EPS8 like 2 (EPS8L2) in Chlorocebus sabaeus [A0A0D9RE81]

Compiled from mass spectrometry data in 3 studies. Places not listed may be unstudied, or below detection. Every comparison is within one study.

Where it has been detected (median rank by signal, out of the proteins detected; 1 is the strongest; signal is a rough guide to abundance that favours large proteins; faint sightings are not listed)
Vero E6 cells (Chlorocebus sabaeus with Severe acute respiratory syndrome coronavirus 2)	rank 2200 of 5300 (2 studies, 1200 to 3300)
Vero E6 cells	rank 3200 of 6100 (1 study)
COS-7 cells	rank 4200 of 7900 (1 study)